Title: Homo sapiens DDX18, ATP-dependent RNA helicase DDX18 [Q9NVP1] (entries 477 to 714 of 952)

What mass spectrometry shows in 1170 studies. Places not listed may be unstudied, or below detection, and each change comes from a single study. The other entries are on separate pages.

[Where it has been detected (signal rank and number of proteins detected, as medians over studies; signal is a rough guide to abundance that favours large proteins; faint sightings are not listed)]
- HPDE cells: no. 1200 of 2500 (1 study)
- HEK293A cells: no. 1500 of 4400 (1 study)
- pancreatic duct-like organoids: no. 1600 of 5200 (2 studies, 1500 to 1800)
- SW480 and SW620 cells: no. 1400 of 3700 (1 study)
- BeWo b30 cells: no. 1500 of 4000 (1 study)
- Huh7 cells (Homo sapiens with Dengue virus): no. 990 of 1800 (1 study)
- MFM223 and MDA-MB-231 cells: no. 1900 of 6900 (1 study)
- Ishikawa cells: no. 1700 of 5400 (2 studies, 1200 to 2200)
- coronary artery endothelial cells: no. 1600 of 4800 (1 study)
- kidney endothelial cells: no. 2200 of 8500 (1 study)
- HFF-1 cells: no. 2000 of 7200 (2 studies, 1600 to 2400)
- HGEK-16 gingival keratinocytes (Homo sapiens with Aggregatibacter aphrophilus): no. 1400 of 3300 (1 study)
- CD3+ T cells: no. 1300 of 3100 (1 study)
- Capan-2 cells: no. 1200 of 2400 (3 studies, 1100 to 1200)
- regulatory T cells: no. 1300 of 3100 (1 study)
- T47D cells: no. 1500 of 4200 (8 studies, middle half 1200 to 1800)
- CD4+ CAR-T cells: no. 1700 of 5100 (1 study)
- hepatic stellate cells: no. 1900 of 6400 (1 study)
- pleura: no. 1800 of 5500 (1 study)
- HGEK-16 gingival keratinocytes (Homo sapiens with Aggregatibacter aphrophilus with Aggregatibacter actinomycetemcomitans): no. 1400 of 3300 (1 study)
- HGEK-16 gingival keratinocytes (Homo sapiens with Aggregatibacter actinomycetemcomitans): no. 1400 of 3300 (1 study)
- iPSC-derived macrophages: no. 2100 of 7200 (2 studies, 1700 to 2400)
- aortic endothelial cells: no. 2200 of 8600 (1 study)
- lung endothelial cells: no. 2200 of 8500 (1 study)
- BT-474 cells: no. 1900 of 5800 (4 studies, 600 to 2800)
- lentoid bodies: no. 2300 of 8700 (1 study)
- pericytes (Homo sapiens with Severe acute respiratory syndrome coronavirus 2): no. 2000 of 6500 (1 study)
- C3A cells: no. 1400 of 3400 (1 study)
- organotypic epidermis: no. 2000 of 6700 (1 study)
- LGG275 astrocytoma cells: no. 1800 of 5300 (1 study)
- H1944 cells: no. 1300 of 2700 (1 study)
- CaOV3 cells: no. 1700 of 5000 (1 study)
- RERF-LC-KJ cells: no. 1400 of 3300 (1 study)
- intracellular in epithelial cells (Pseudomonas aeruginosa with Homo sapiens): no. 1600 of 4200 (1 study)
- OECM-1 cells: no. 2000 of 6700 (1 study)
- colorectal tumor: no. 1800 of 5100 (4 studies, 910 to 2800)
- SK-OV-3 cells: no. 1700 of 4800 (3 studies, 1400 to 2300)
- QH cells: no. 1500 of 3500 (1 study)
- low-density neutrophils: no. 1400 of 3200 (1 study)
- head and neck squamous cell carcinoma tumor: no. 2400 of 9200 (1 study)
- mesenchymal stem cells: no. 1700 of 4800 (4 studies, 760 to 2200)
- coronary artery smooth muscle cells: no. 1600 of 4000 (1 study)
- MRC-5 cells: no. 1700 of 4700 (2 studies, 1200 to 2300)
- pelvis: no. 1900 of 5400 (1 study)
- trophectoderm stem cells: no. 1400 of 3000 (1 study)
- colon mucosa: no. 1800 of 4900 (1 study)
- podocytes: no. 1400 of 2900 (1 study)
- ventricular zone: no. 1300 of 2600 (1 study)
- bronchial epithelial cells: no. 1700 of 4600 (2 studies, 1100 to 2400)
- skin fibroblasts: no. 1700 of 4400 (7 studies, 1100 to 2500)
- intermediate monocytes: no. 1700 of 4100 (1 study)
- bone marrow stromal stem cells: no. 1600 of 3700 (1 study)
- MDA-MB-436 cells: no. 1000 of 1600 (1 study)
- CFPAC-1 cells: no. 1200 of 2200 (2 studies, 990 to 1400)
- BEAS-2B cells: no. 1900 of 5200 (2 studies, 1800 to 1900)
- skin-derived mast cells: no. 1700 of 4100 (1 study)
- SNU-387 cells: no. 2100 of 6300 (2 studies, 1800 to 2400)
- pancreatic neuroendocrine neoplasm: no. 2200 of 7000 (1 study)
- MUTZ-3 cells: no. 1700 of 4200 (1 study)
- epidermal keratinocytes: no. 1500 of 3400 (2 studies, 680 to 2400)
- exocrine pancreas: no. 2000 of 5800 (2 studies, 1700 to 2300)
- MRC-5 cells (Homo sapiens with Simian adenovirus Y25 with Severe acute respiratory syndrome coronavirus 2): no. 2100 of 5900 (1 study)
- H1688 cells: no. 1200 of 2200 (1 study)
- endothelial cells: no. 1800 of 4300 (1 study)
- olfactory neuroepithelial cells: no. 1500 of 2900 (1 study)
- meibomian gland carcinoma cells: no. 1700 of 3800 (1 study)
- pancreatic tumor: no. 2500 of 8200 (2 studies, 2300 to 2700)
- BT40 cells: no. 1900 of 4600 (1 study)
- breast: no. 2200 of 6600 (2 studies, 1600 to 2800)
- breast tumor: no. 1900 of 4600 (5 studies, 870 to 3500)
- Hs 766T cells: no. 1300 of 2400 (2 studies, 1100 to 1600)
- DKFZ-BT66 cells: no. 2100 of 5700 (1 study)
- liver spheroids: no. 2100 of 5900 (1 study)
- brainstem organoids: no. 1500 of 3000 (1 study)
- pluripotent stem cell-derived neurons: no. 1800 of 4100 (1 study)
- monocytes (Homo sapiens with Zika virus): no. 1500 of 2800 (1 study)
- NCI-H292 cells: no. 2200 of 6000 (1 study)
- amniotic fluid cells: no. 1500 of 2700 (1 study)
- mammary xenograft tumor (Homo sapiens with Mus musculus): no. 2500 of 8100 (1 study)
- liver endothelial cells: no. 2600 of 8400 (1 study)
- H4 neuroglioma cells: no. 1700 of 3500 (1 study)
- Huh7 cells (Homo sapiens with Poliovirus): no. 1200 of 1800 (1 study)
- dermal fibroblasts: no. 2200 of 6200 (4 studies, 1800 to 3400)
- astrocytes: no. 2000 of 4800 (2 studies, 1300 to 2700)
- myospheres: no. 1400 of 2500 (1 study)
- cardiac microtissue: no. 1600 of 3300 (1 study)
- 92-1 cells: no. 1600 of 2900 (1 study)
- monocytes: no. 1700 of 3400 (2 studies, 1400 to 1900)
- cardiac endothelial cells: no. 2700 of 8400 (1 study)
- articular chondrocytes: no. 2500 of 7200 (1 study)
- UPMM3 cells: no. 1700 of 3200 (1 study)
- intestinal epithelial cell monolayers: no. 2200 of 5500 (1 study)
- colorectal adenoma: no. 2100 of 5200 (2 studies, 1800 to 2500)
- blood outgrowth endothelial cells: no. 2700 of 8300 (1 study)
- SGBS preadipocytes: no. 1500 of 2600 (1 study)
- lung tumor: no. 2100 of 4700 (5 studies, 1200 to 2900)
- RPTEC/TERT1 cells: no. 1700 of 3300 (2 studies, 1500 to 2000)
- prostate cancer organoids: no. 2500 of 7100 (1 study)
- transplanted colon organoids: no. 2000 of 4700 (1 study)
- granulosa cells: no. 2000 of 4600 (3 studies, 1600 to 2100)
- mesangial cells: no. 2500 of 6800 (1 study)
- skull bone marrow: no. 2000 of 4300 (1 study)
- adipose tissue mast cells: no. 1700 of 3000 (1 study)
- iPSC-derived retinal pigment epithelium: no. 2600 of 7600 (1 study)
- iPSC-derived astrocytes: no. 2500 of 6800 (4 studies, 1000 to 4000)
- BT12 cells: no. 1500 of 2400 (1 study)
- skin organoid epidermis: no. 2600 of 7100 (1 study)
- prostate: no. 1900 of 3800 (2 studies, 310 to 3500)
- midbrain organoids: no. 2400 of 6300 (1 study)
- lung: no. 2400 of 5800 (5 studies, 1500 to 2800)
- bone marrow leukemic blasts: no. 1500 of 2200 (1 study)
- glioblastoma primary cells: no. 1800 of 3200 (1 study)
- vertebra: no. 2400 of 5700 (1 study)
- placenta barrier model: no. 2700 of 7000 (1 study)
- KURAMOCHI cells: no. 2300 of 5100 (1 study)
- skin mast cells: no. 1700 of 2900 (1 study)
- UPMD2 cells: no. 1800 of 3200 (1 study)
- hepatocytes: no. 2200 of 4800 (4 studies, 1900 to 3100)
- lung adenocarcinoma cells: no. 2700 of 7100 (2 studies, 290 to 5200)
- iPSC-derived dopaminergic neurons: no. 3000 of 8800 (1 study)
- retina: no. 2100 of 4100 (2 studies, 1400 to 2700)
- Tig120 fibroblasts: no. 1900 of 3500 (1 study)
- colon: no. 2200 of 4400 (3 studies, 1300 to 2300)
- pancreatic tumor epithelium: no. 1900 of 3200 (1 study)
- EBC-1 cells: no. 2800 of 7100 (1 study)
- intestinal organoid monolayers (Homo sapiens with microbial community): no. 2600 of 6300 (1 study)
- carotid atherosclerotic plaque: no. 2200 of 4400 (1 study)
- liver: no. 2400 of 5000 (10 studies, middle half 2100 to 2900)
- kidney organoids: no. 2100 of 3800 (2 studies, 1800 to 2300)
- olfactory mucosa: no. 1900 of 3300 (1 study)
- kidney tubulointerstitium: no. 2800 of 6800 (1 study)
- cancer cell lines: no. 2800 of 6900 (2 studies, 1300 to 4200)
- pancreatic islets: no. 2600 of 5800 (2 studies, 1400 to 3700)
- white matter: no. 2800 of 6900 (1 study)
- nasal epithelium ALI culture (Homo sapiens with Severe acute respiratory syndrome coronavirus 2): no. 2200 of 4300 (1 study)
- keratinocytes: no. 2200 of 4200 (5 studies, 1000 to 2700)
- tonsil: no. 2400 of 5000 (1 study)
- bronchial epithelial cells (Homo sapiens with Severe acute respiratory syndrome coronavirus 2): no. 2500 of 5400 (1 study)
- HBLAK cells: no. 1700 of 2400 (1 study)
- nasal mucosa: no. 2100 of 4000 (1 study)
- synovial fibroblasts: no. 2600 of 6000 (1 study)
- bone marrow mesenchymal stromal cells: no. 2400 of 4800 (2 studies, 2300 to 2500)
- monocyte-derived macrophages: no. 2600 of 5700 (4 studies, 1600 to 3800)
- teratoma: no. 2000 of 3400 (1 study)
- SU-DIPGXIII cells: no. 1800 of 2600 (1 study)
- nasal epithelium ALI culture: no. 2300 of 4300 (1 study)
- VL-17A cells: no. 2700 of 6100 (1 study)
- skeletal muscle myotubes: no. 2100 of 3600 (1 study)
- KGN cells: no. 2200 of 4100 (3 studies, 2200 to 2500)
- adrenal gland: no. 2900 of 6900 (2 studies, 2400 to 3400)
- epidermis: no. 1800 of 2600 (1 study)
- microglia: no. 3000 of 7200 (1 study)
- HFF cells infected with parasites (Toxoplasma gondii with Homo sapiens): no. 2200 of 4000 (1 study)
- craniopharyngioma: no. 2100 of 3600 (1 study)
- gingival fibroblasts (Homo sapiens with Human alphaherpesvirus 1): no. 2600 of 5200 (1 study)
- SCC61 cells: no. 2100 of 3300 (1 study)
- brain microvascular endothelial cells: no. 2600 of 5100 (4 studies, 1300 to 3100)
- primary hepatocytes: no. 2700 of 5400 (2 studies, 2400 to 2900)
- exocrine pancreas parenchyma: no. 2800 of 5900 (1 study)
- UPMM2 cells: no. 2000 of 3000 (1 study)
- cartilage chondrocytes: no. 2000 of 3100 (1 study)
- bone marrow mesenchymal progenitor cells: no. 2200 of 3500 (1 study)
- melanoma: no. 3200 of 7400 (2 studies, 2600 to 3800)
- stem cell-derived islets: no. 2600 of 4700 (1 study)
- patient-derived glioblastoma cells: no. 2400 of 4100 (1 study)
- brain: no. 2700 of 5100 (3 studies, 2100 to 3400)
- cardiac organoids: no. 2700 of 5200 (2 studies)
- choroid plexus organoids: no. 3000 of 6300 (1 study)
- dentate gyrus: no. 2600 of 4900 (1 study)
- stem cell-derived cardiomyocyte aggregates: no. 2400 of 4000 (1 study)
- 3D bone model: no. 2200 of 3300 (1 study)
- kidney: no. 2500 of 4500 (3 studies, 2300 to 2800)
- neuroepithelial stem cells: no. 2200 of 3200 (1 study)
- bronchial epithelial cells (Homo sapiens with Severe acute respiratory syndrome-related coronavirus): no. 2800 of 5400 (1 study)
- HFF-1 cells (Homo sapiens with Monkeypox virus): no. 2100 of 3000 (1 study)
- ileum: no. 2300 of 3500 (1 study)
- skin: no. 2800 of 5200 (3 studies, 2600 to 3000)
- colon goblet cells: no. 3200 of 6800 (1 study)
- LX-2 cells: no. 3300 of 7300 (2 studies, 3200 to 3400)
- epidermis of skin equivalent: no. 2400 of 3700 (1 study)
- skull: no. 2800 of 5100 (1 study)
- aortic smooth muscle cells: no. 2800 of 5300 (1 study)
- synovial membrane: no. 3300 of 7000 (1 study)
- pancreas: no. 3200 of 6200 (3 studies, 2400 to 4000)
- jejunal mucosa: no. 3200 of 6400 (1 study)
- pancreatic stroma: no. 3000 of 5300 (1 study)
- brain organoids (Homo sapiens with Oropouche virus): no. 3000 of 5200 (1 study)
- dental pulp stem cells: no. 2800 of 4400 (1 study)
- esophagus: no. 3300 of 5900 (2 studies, 3000 to 3600)
- thyroid gland: no. 2800 of 4100 (2 studies, 2700 to 2800)
- endometrium: no. 2800 of 4000 (1 study)
- rectal cancer: no. 2800 of 4000 (1 study)
- lung microvascular endothelial cells: no. 3000 of 4600 (1 study)
- jejunal enterocytes: no. 3500 of 6200 (1 study)
- oral squamous cell carcinoma: no. 3000 of 4600 (1 study)
- dermal lymphatic endothelial cells: no. 3000 of 4600 (1 study)
- left ventricle: no. 3900 of 6700 (2 studies, 3500 to 4400)
- prefrontal cortex: no. 4500 of 8500 (1 study)
- thoracic aorta: no. 4200 of 6800 (1 study)
- differentiated neural progenitor cells: no. 4000 of 5900 (1 study)

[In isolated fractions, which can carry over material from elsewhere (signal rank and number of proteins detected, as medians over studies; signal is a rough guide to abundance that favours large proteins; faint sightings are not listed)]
- HEK293 cells, chromatin: no. 120 of 4500 (1 study)
- RPE1 cells, chromatin: no. 120 of 4600 (1 study)
- HAP1 cells, nucleus: no. 97 of 2400 (1 study)
- Huh7 cells, nucleus: no. 140 of 4200 (1 study)
- fibroblasts, nucleus: no. 210 of 6600 (1 study)
- fibroblasts, nucleus (Homo sapiens with Murine respirovirus): no. 220 of 6600 (1 study)
- naive pluripotent stem cells, chromatin: no. 210 of 5600 (1 study)
- KBM-7 cells, chromatin: no. 160 of 3200 (1 study)
- U2OS cells, chromatin: no. 180 of 3600 (2 studies, 140 to 230)
- HCT116 cells, nucleus: no. 180 of 3100 (4 studies, 90 to 400)
- HCT116 cells, nucleoli: no. 110 of 970 (1 study)
- HEK293 cells, Sarkosyl-soluble fraction: no. 230 of 3300 (1 study)
- podocytes, integrin adhesion complexes: no. 72 of 320 (1 study)
- HL-60 cells, nucleus: no. 170 of 1600 (2 studies, 120 to 220)
- H1299 cells, nuclear inclusions: no. 250 of 3300 (1 study)
- SU-DHL-5 cells, chromatin: no. 270 of 3400 (1 study)
- U2OS cells, nucleus: no. 240 of 2300 (2 studies, 200 to 280)
- PNT2 cells, membranes: no. 280 of 3000 (1 study)
- REH cells, nucleus: no. 190 of 1400 (1 study)
- Huh7 cells, polysomes (Homo sapiens with Poliovirus): no. 170 of 990 (1 study)
- HEK293T cells, microsomes: no. 430 of 6400 (1 study)
- foreskin fibroblasts, nucleus: no. 430 of 4500 (1 study)
- BEAS-2B cells, nucleus: no. 390 of 3600 (1 study)
- Huh7 cells, polysomes: no. 210 of 990 (1 study)
- Huh7 cells, polysomes (Homo sapiens with Zika virus): no. 210 of 960 (1 study)
- MM.1S cells, cell surface: no. 370 of 2900 (1 study)
- coronary artery endothelial cells, nucleus: no. 230 of 1200 (1 study)
- U2OS cells, microtubule-enriched residue: no. 370 of 2800 (1 study)
- HEK293F cells, nucleus: no. 520 of 5100 (1 study)
- Huh7 cells, polysomes (Homo sapiens with Dengue virus): no. 230 of 880 (1 study)
- Jurkat cells, nucleus: no. 380 of 1900 (1 study)
- iPSC-derived cardiac fibroblast matrix, decellularized extracellular matrix: no. 670 of 5700 (1 study)
- metastatic melanoma tissue, extracellular vesicles: no. 700 of 6000 (1 study)
- MOLM-13 cells, mitochondria: no. 410 of 2100 (1 study)
- AMO-1 cells, cell surface: no. 500 of 3000 (2 studies, 280 to 720)
- K562 cells, lysosomes: no. 560 of 3700 (1 study)
- HEK293 cells, nucleoplasm: no. 550 of 3400 (1 study)
- MDA-MB-231 cells, nucleus: no. 660 of 4600 (1 study)